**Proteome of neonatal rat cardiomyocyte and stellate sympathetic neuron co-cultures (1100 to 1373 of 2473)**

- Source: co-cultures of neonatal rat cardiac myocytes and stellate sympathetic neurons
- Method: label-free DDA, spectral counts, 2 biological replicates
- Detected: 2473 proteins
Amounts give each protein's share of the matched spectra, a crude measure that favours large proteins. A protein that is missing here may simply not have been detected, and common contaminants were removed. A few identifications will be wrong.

| rank | gene | protein id | abundance (%) | seen in |
| --- | --- | --- | --- | --- |
| 1100 | Smc1a | Q9Z1M9 | 0.022 | 2/2 |
| 1101 | Strn3 | P58405 | 0.022 | 2/2 |
| 1102 | Fam114a1 | A0A8I5ZXD6 | 0.022 | 2/2 |
| 1103 | Psmb7 | Q9JHW0 | 0.022 | 2/2 |
| 1104 | Sec23ip | A6IA18 | 0.022 | 2/2 |
| 1105 | Col5a1 | Q9JI03 | 0.022 | 2/2 |
| 1106 | Slc25a1 | P32089 | 0.022 | 2/2 |
| 1107 | Ssr4 | Q07984 | 0.022 | 2/2 |
| 1108 | Sec13 | Q5XFW8 | 0.022 | 2/2 |
| 1109 | Q6P769 | Q6P769 | 0.022 | 2/2 |
| 1110 | Ide | P35559 | 0.022 | 2/2 |
| 1111 | Ptgfrn | Q62786 | 0.022 | 2/2 |
| 1112 | Atp5mf | D3ZAF6 | 0.022 | 2/2 |
| 1113 | Psmb3 | P40112 | 0.022 | 2/2 |
| 1114 | Rpl35a | P04646 | 0.022 | 2/2 |
| 1115 | Snx5 | B1H267 | 0.022 | 2/2 |
| 1116 | Rbm39 | Q5BJP4 | 0.022 | 2/2 |
| 1117 | Art3 | A0A8I6A9H4 | 0.022 | 2/2 |
| 1118 | Atp6v0d1 | F7FFW7 | 0.022 | 2/2 |
| 1119 | Rps23 | P62268 | 0.022 | 2/2 |
| 1120 | Coq9 | Q68FT1 | 0.022 | 2/2 |
| 1121 | Pnn | D3ZAY8 | 0.022 | 2/2 |
| 1122 | Nceh1 | B2GV54 | 0.022 | 2/2 |
| 1123 | Nbas | F1M0U5 | 0.022 | 2/2 |
| 1124 | Prmt1 | Q63009 | 0.022 | 2/2 |
| 1125 | Tubb3 | Q4QRB4 | 0.022 | 2/2 |
| 1126 | Ykt6 | Q5EGY4 | 0.022 | 2/2 |
| 1127 | Bcat2 | O35854 | 0.022 | 2/2 |
| 1128 | Ddt | P80254 | 0.022 | 2/2 |
| 1129 | Usp7 | Q4VSI4 | 0.021 | 2/2 |
| 1130 | Lamp2 | P17046 | 0.021 | 2/2 |
| 1131 | Csrp2 | Q62908 | 0.021 | 2/2 |
| 1132 | Acbd3 | Q7TNY6 | 0.021 | 2/2 |
| 1133 | Tpm2 | P58775 | 0.021 | 2/2 |
| 1134 | Gsn | Q68FP1 | 0.021 | 2/2 |
| 1135 | RGD1560732_predicted | A6K3T2 | 0.021 | 2/2 |
| 1136 | Wfs1 | E9PT53 | 0.021 | 2/2 |
| 1137 | Hmgb2 | P52925 | 0.021 | 1/2 |
| 1138 | Polr2b | A6JCV0 | 0.021 | 2/2 |
| 1139 | Uap1l1 | B5DEH4 | 0.021 | 2/2 |
| 1140 | Pcna | P04961 | 0.021 | 2/2 |
| 1141 | Synpo | Q9Z327 | 0.021 | 2/2 |
| 1142 | Parp1 | P27008 | 0.021 | 2/2 |
| 1143 | Gpc1 | P35053 | 0.021 | 2/2 |
| 1144 | Fbln5 | Q9WVH8 | 0.021 | 2/2 |
| 1145 | Cacna2d2 | Q8CFG6 | 0.021 | 2/2 |
| 1146 | Frrs1 | A0A8I6A9S0 | 0.021 | 2/2 |
| 1147 | Atp6v1h | A0A8I5ZWI2 | 0.021 | 2/2 |
| 1148 | Slc44a1 | Q8VII6 | 0.021 | 2/2 |
| 1149 | Cars1 | A6HYC6 | 0.021 | 2/2 |
| 1150 | Psmb6 | P28073 | 0.021 | 2/2 |
| 1151 | Cyp20a1 | Q6P7D4 | 0.021 | 2/2 |
| 1152 | Atxn10 | Q9ER24 | 0.021 | 2/2 |
| 1153 | Bdh1 | P29147 | 0.021 | 2/2 |
| 1154 | Col5a2 | A0ABK0LY08 | 0.021 | 2/2 |
| 1155 | Ndufa6 | D4A3V2 | 0.021 | 2/2 |
| 1156 | Pgrmc2 | Q5XIU9 | 0.021 | 2/2 |
| 1157 | Ak3 | P29411 | 0.021 | 2/2 |
| 1158 | Txndc12 | Q498E0 | 0.021 | 2/2 |
| 1159 | Ola1 | A0JPJ7 | 0.021 | 2/2 |
| 1160 | Anxa3 | P14669 | 0.021 | 2/2 |
| 1161 | Cd44 | P26051 | 0.02 | 2/2 |
| 1162 | Rpl21l2 | A0ABK0M392 | 0.02 | 2/2 |
| 1163 | Psmb4 | P34067 | 0.02 | 2/2 |
| 1164 | ENSRNOG00000062895 | A0A8I5ZNK4 | 0.02 | 2/2 |
| 1165 | Rps14 | P13471 | 0.02 | 2/2 |
| 1166 | Rpl36a | P83883 | 0.02 | 2/2 |
| 1167 | Ube2n | Q9EQX9 | 0.02 | 2/2 |
| 1168 | S100a4 | P05942 | 0.02 | 2/2 |
| 1169 | Cfl2 | A6HBL2 | 0.02 | 2/2 |
| 1170 | A6IS32 | A6IS32 | 0.02 | 2/2 |
| 1171 | Dhrs7 | A6HC42 | 0.02 | 2/2 |
| 1172 | rCG_24095 | A6KAX8 | 0.02 | 2/2 |
| 1173 | Mia3 | A0ABK0LMS4 | 0.02 | 2/2 |
| 1174 | Scp2 | P11915 | 0.02 | 2/2 |
| 1175 | Pgls | P85971 | 0.02 | 2/2 |
| 1176 | Sf3a3 | Q4KLI7 | 0.02 | 2/2 |
| 1177 | Eps15 | A0A8I5YC99 | 0.02 | 2/2 |
| 1178 | Bag6 | Q6MG49 | 0.02 | 2/2 |
| 1179 | Dlg1 | Q62696 | 0.02 | 2/2 |
| 1180 | Mydgf | A0A8I5ZTQ0 | 0.02 | 2/2 |
| 1181 | Slc12a7 | Q5RK27 | 0.02 | 2/2 |
| 1182 | Nt5c2 | D3ZMY7 | 0.02 | 2/2 |
| 1183 | Hook3 | A0A8I5ZWS4 | 0.02 | 2/2 |
| 1184 | Acp6 | F6Q1U6 | 0.02 | 2/2 |
| 1185 | Fus | F7FDP3 | 0.02 | 2/2 |
| 1186 | Mt-nd5 | P11661 | 0.02 | 2/2 |
| 1187 | Nans | A0A8I6GKW3 | 0.02 | 2/2 |
| 1188 | Tbl2 | A6J0E6 | 0.02 | 2/2 |
| 1189 | Arf6 | P62332 | 0.02 | 2/2 |
| 1190 | Efhd2 | Q4FZY0 | 0.02 | 2/2 |
| 1191 | Comt | P22734 | 0.02 | 2/2 |
| 1192 | Cops5 | F7EUU4 | 0.02 | 2/2 |
| 1193 | Hsd17b11 | Q6AYS8 | 0.02 | 2/2 |
| 1194 | Lmnb2 | D3ZLC1 | 0.02 | 2/2 |
| 1195 | Rpl35 | P17078 | 0.02 | 2/2 |
| 1196 | Clint1 | A0A0G2JW94 | 0.02 | 2/2 |
| 1197 | Txn | P11232 | 0.02 | 2/2 |
| 1198 | H6pd | A6IUC4 | 0.02 | 2/2 |
| 1199 | Rer1 | Q498C8 | 0.02 | 2/2 |
| 1200 | Tor1aip1 | Q5PQX1 | 0.02 | 2/2 |
| 1201 | Mtdh | Q9Z1W6 | 0.02 | 2/2 |
| 1202 | Gbf1 | F1M8X9 | 0.02 | 2/2 |
| 1203 | Nup160 | D3ZBL6 | 0.02 | 2/2 |
| 1204 | Ptpn11 | P41499 | 0.02 | 2/2 |
| 1205 | Cmpk1 | Q4KM73 | 0.02 | 2/2 |
| 1206 | Gm2a | A0A8I6A5G9 | 0.02 | 2/2 |
| 1207 | Dync1li2 | Q62698 | 0.02 | 2/2 |
| 1208 | Nrp1 | Q9QWJ9 | 0.02 | 2/2 |
| 1209 | Ctnna3 | A0A0G2JX81 | 0.02 | 2/2 |
| 1210 | Pepd | Q5I0D7 | 0.02 | 2/2 |
| 1211 | Acsl5 | O88813 | 0.02 | 2/2 |
| 1212 | Acp2 | P20611 | 0.02 | 2/2 |
| 1213 | Hnrnpul1 | D4A962 | 0.02 | 2/2 |
| 1214 | Ppt1 | P45479 | 0.019 | 2/2 |
| 1215 | Nlrx1 | Q5FVQ8 | 0.019 | 2/2 |
| 1216 | Hspb6 | P97541 | 0.019 | 2/2 |
| 1217 | F13a1 | O08619 | 0.019 | 2/2 |
| 1218 | Nd4 | A7XYB9 | 0.019 | 2/2 |
| 1219 | Cdh13 | F1M7X3 | 0.019 | 2/2 |
| 1220 | Map7d1 | A0A8I5ZM56 | 0.019 | 2/2 |
| 1221 | Rtraf | Q6QI16 | 0.019 | 1/2 |
| 1222 | Stom | A0A8I5ZV26 | 0.019 | 2/2 |
| 1223 | Ccdc141 | D3ZEY0 | 0.019 | 2/2 |
| 1224 | Myl4 | P17209 | 0.019 | 2/2 |
| 1225 | Fkbp3 | A0A8I6AGJ8 | 0.019 | 2/2 |
| 1226 | Igf2bp2 | A6JS60 | 0.019 | 2/2 |
| 1227 | Synpo2l | A0A8I5ZSY9 | 0.019 | 2/2 |
| 1228 | S100a11 | Q6B345 | 0.019 | 2/2 |
| 1229 | Lum | P51886 | 0.019 | 1/2 |
| 1230 | Serping1 | Q6P734 | 0.019 | 1/2 |
| 1231 | Spon1 | P35446 | 0.019 | 1/2 |
| 1232 | Dock7 | A0A8I6ACL2 | 0.019 | 1/2 |
| 1233 | Lrrfip1 | Q66HF9 | 0.019 | 2/2 |
| 1234 | Ndufa5 | Q63362 | 0.019 | 2/2 |
| 1235 | Mesd | Q5U2R7 | 0.019 | 2/2 |
| 1236 | Sarnp | Q498U4 | 0.019 | 2/2 |
| 1237 | Nudt5 | Q6AY63 | 0.019 | 2/2 |
| 1238 | Drg1 | Q5I0F0 | 0.019 | 2/2 |
| 1239 | ifitm3 | P26376 | 0.018 | 2/2 |
| 1240 | Psmb2 | P40307 | 0.018 | 2/2 |
| 1241 | Pdcd11 | D3ZNI3 | 0.018 | 2/2 |
| 1242 | Nudt21 | Q4KM65 | 0.018 | 2/2 |
| 1243 | Fkbp2 | D3ZZR9 | 0.018 | 2/2 |
| 1244 | Aldoc | P09117 | 0.018 | 2/2 |
| 1245 | Bcs1l | A6JVV4 | 0.018 | 2/2 |
| 1246 | Kctd12 | A0A8I5Y7I2 | 0.018 | 2/2 |
| 1247 | Btf3 | A6I541 | 0.018 | 2/2 |
| 1248 | Adss2 | A6JGD7 | 0.018 | 2/2 |
| 1249 | Hcfc1 | D3ZN95 | 0.018 | 2/2 |
| 1250 | Cab39 | A0A0G2JZH0 | 0.018 | 2/2 |
| 1251 | Ahsa1 | M0R811 | 0.018 | 2/2 |
| 1252 | Pds5b | Q6TRW4 | 0.018 | 2/2 |
| 1253 | Cops4 | Q68FS2 | 0.018 | 2/2 |
| 1254 | Prrc1 | Q3T1I4 | 0.018 | 2/2 |
| 1255 | Arl3 | P37996 | 0.018 | 2/2 |
| 1256 | Pmpca | P20069 | 0.018 | 2/2 |
| 1257 | Ncln | Q5XIA1 | 0.018 | 2/2 |
| 1258 | Parp3 | A0A8I5ZLL0 | 0.018 | 2/2 |
| 1259 | Sf1 | F1LM37 | 0.018 | 2/2 |
| 1260 | Atp6v1c1 | Q5FVI6 | 0.018 | 2/2 |
| 1261 | Pak2 | Q64303 | 0.018 | 2/2 |
| 1262 | Rpl14 | Q63507 | 0.018 | 2/2 |
| 1263 | Hm13 | A0A8I6A6G8 | 0.018 | 2/2 |
| 1264 | Surf4 | A0A8L2UMZ7 | 0.018 | 2/2 |
| 1265 | Sec61a1 | P61621 | 0.018 | 2/2 |
| 1266 | Lmcd1 | Q6AYF2 | 0.018 | 2/2 |
| 1267 | LOC311254 | A6HNQ4 | 0.018 | 2/2 |
| 1268 | Mat2a | P18298 | 0.018 | 2/2 |
| 1269 | Hccs | D3ZL85 | 0.018 | 2/2 |
| 1270 | Me2 | A0A0G2K502 | 0.018 | 2/2 |
| 1271 | Gnai3 | P08753 | 0.018 | 2/2 |
| 1272 | Pcbp2 | A0A8I6AP00 | 0.018 | 2/2 |
| 1273 | Ubap2l | A0A8I5ZUK2 | 0.018 | 2/2 |
| 1274 | rCG_47614 | A6HYA2 | 0.018 | 2/2 |
| 1275 | Stoml2 | Q4FZT0 | 0.018 | 2/2 |
| 1276 | Nit2 | Q497B0 | 0.018 | 2/2 |
| 1277 | Ctsz | Q9R1T3 | 0.018 | 2/2 |
| 1278 | Ppp2r2a | P36876 | 0.018 | 2/2 |
| 1279 | Tmem33 | Q9Z142 | 0.018 | 2/2 |
| 1280 | Snx1 | Q99N27 | 0.018 | 2/2 |
| 1281 | Arap1 | A0A8I6AQA1 | 0.018 | 2/2 |
| 1282 | Pgm3 | A6I1U8 | 0.018 | 2/2 |
| 1283 | Arl1 | P61212 | 0.018 | 2/2 |
| 1284 | Ndufa8 | F7EXQ7 | 0.018 | 2/2 |
| 1285 | Scamp3 | E9PTW1 | 0.018 | 2/2 |
| 1286 | Alg2 | A6KJG8 | 0.018 | 2/2 |
| 1287 | Itga8 | F7F1E3 | 0.018 | 2/2 |
| 1288 | Tmco1 | Q5I0H4 | 0.018 | 2/2 |
| 1289 | Stat6 | A0ABK0M257 | 0.018 | 2/2 |
| 1290 | Cd9 | P40241 | 0.018 | 2/2 |
| 1291 | Pura | P86252 | 0.018 | 2/2 |
| 1292 | Crip2 | P36201 | 0.018 | 2/2 |
| 1293 | Lgmn | Q9R0J8 | 0.018 | 2/2 |
| 1294 | Vps4b | A0ABK0L781 | 0.018 | 2/2 |
| 1295 | Itgb5 | A0A8I5ZKE8 | 0.018 | 2/2 |
| 1296 | Ipo9 | D4A857 | 0.018 | 2/2 |
| 1297 | Retsat | Q8VHE9 | 0.018 | 2/2 |
| 1298 | Sec11a | P42667 | 0.018 | 2/2 |
| 1299 | Vps26a | Q6AY86 | 0.018 | 2/2 |
| 1300 | Mtch2_predicted | A6HN83 | 0.018 | 2/2 |
| 1301 | Mpst | P97532 | 0.018 | 2/2 |
| 1302 | Tubb2a | P85108 | 0.018 | 2/2 |
| 1303 | Npc2 | F7FJQ3 | 0.018 | 2/2 |
| 1304 | Tmx4 | G3V912 | 0.018 | 2/2 |
| 1305 | Cpd | Q9JHW1 | 0.018 | 2/2 |
| 1306 | Q99N97 | Q99N97 | 0.018 | 2/2 |
| 1307 | Ago2 | Q9QZ81 | 0.018 | 2/2 |
| 1308 | Rmdn1 | Q4G069 | 0.018 | 2/2 |
| 1309 | Smarca5 | A0A8I5ZQQ5 | 0.018 | 2/2 |
| 1310 | Rtn3 | Q6RJR6 | 0.018 | 2/2 |
| 1311 | Cnot1 | G3V7M0 | 0.018 | 2/2 |
| 1312 | Dynll1 | P63170 | 0.018 | 2/2 |
| 1313 | Rragc | A0ABK0LH83 | 0.018 | 2/2 |
| 1314 | Pam | P14925 | 0.018 | 2/2 |
| 1315 | Vps45 | O08700 | 0.018 | 2/2 |
| 1316 | Cacna2d1 | P54290 | 0.018 | 2/2 |
| 1317 | Sec24a | D3ZZA8 | 0.018 | 2/2 |
| 1318 | Slc7a5 | Q63016 | 0.017 | 2/2 |
| 1319 | Mtch1 | B0BN30 | 0.017 | 2/2 |
| 1320 | Ctsc | P80067 | 0.017 | 2/2 |
| 1321 | Golim4 | Q5BJK8 | 0.017 | 2/2 |
| 1322 | Ndrg2 | Q8VBU2 | 0.017 | 2/2 |
| 1323 | Tpp1 | Q9EQV6 | 0.017 | 2/2 |
| 1324 | Rock1 | Q63644 | 0.017 | 2/2 |
| 1325 | Sgca | A0ABK0LH10 | 0.017 | 2/2 |
| 1326 | Plbd1 | Q5U2V4 | 0.017 | 2/2 |
| 1327 | Mfap4 | G3V6A9 | 0.017 | 2/2 |
| 1328 | Sord | P27867 | 0.017 | 2/2 |
| 1329 | Lpl | Q06000 | 0.017 | 2/2 |
| 1330 | Apoe | P02650 | 0.017 | 2/2 |
| 1331 | Myl7 | F1M7K3 | 0.017 | 1/2 |
| 1332 | Agps | Q9EQR2 | 0.017 | 1/2 |
| 1333 | Mccc1 | Q5I0C3 | 0.017 | 1/2 |
| 1334 | Lmod1 | A0A0G2K0D3 | 0.017 | 1/2 |
| 1335 | Man2c1 | P21139 | 0.017 | 1/2 |
| 1336 | Aebp1 | A2RUV9 | 0.017 | 1/2 |
| 1337 | Fmo3 | Q9EQ76 | 0.017 | 1/2 |
| 1338 | Ddx46 | Q62780 | 0.017 | 2/2 |
| 1339 | Napa | P54921 | 0.017 | 2/2 |
| 1340 | Cops2 | P61203 | 0.017 | 2/2 |
| 1341 | Ilf2 | Q7TP98 | 0.017 | 2/2 |
| 1342 | Cotl1 | B0BNA5 | 0.017 | 2/2 |
| 1343 | Dap3 | A0A0G2K264 | 0.017 | 2/2 |
| 1344 | Srsf5 | Q09167 | 0.016 | 2/2 |
| 1345 | Alcam | O35112 | 0.016 | 2/2 |
| 1346 | Ptrh2 | F6S1A7 | 0.016 | 2/2 |
| 1347 | Cox5b | P12075 | 0.016 | 2/2 |
| 1348 | Snrpb | P17136 | 0.016 | 2/2 |
| 1349 | Prpf6 | A1A5S1 | 0.016 | 2/2 |
| 1350 | rCG_32280 | A6JXN6 | 0.016 | 2/2 |
| 1351 | Mta2 | B2GV01 | 0.016 | 2/2 |
| 1352 | Tcea1 | Q4KLL0 | 0.016 | 2/2 |
| 1353 | Ufd1 | Q9ES53 | 0.016 | 2/2 |
| 1354 | Qki | Q91XU1 | 0.016 | 2/2 |
| 1355 | Snx3 | Q5U211 | 0.016 | 2/2 |
| 1356 | Supt16h | D4A4J0 | 0.016 | 2/2 |
| 1357 | Nras | Q04970 | 0.016 | 2/2 |
| 1358 | Pigs | Q5XI31 | 0.016 | 2/2 |
| 1359 | Ttll12 | D4A1Q9 | 0.016 | 2/2 |
| 1360 | Cdc5l | O08837 | 0.016 | 2/2 |
| 1361 | Loxl2 | B5DF27 | 0.016 | 2/2 |
| 1362 | Prkra | Q4V8C7 | 0.016 | 2/2 |
| 1363 | Rhog | Q32PX6 | 0.016 | 2/2 |
| 1364 | Kpna4 | F7FQB8 | 0.016 | 2/2 |
| 1365 | Nup133 | D3Z8B2 | 0.016 | 2/2 |
| 1366 | Cox6c2 | P11951 | 0.016 | 2/2 |
| 1367 | Dnajb4 | A0A9K3Y755 | 0.016 | 2/2 |
| 1368 | Ppp3ca | P63329 | 0.016 | 2/2 |
| 1369 | Nln | P42676 | 0.016 | 2/2 |
| 1370 | Ctnnbl1 | Q4V8K2 | 0.016 | 2/2 |
| 1371 | Arpc3_predicted | A6J198 | 0.016 | 2/2 |
| 1372 | Arf4 | P61751 | 0.016 | 2/2 |
| 1373 | Uqcrh | Q5M9I5 | 0.016 | 2/2 |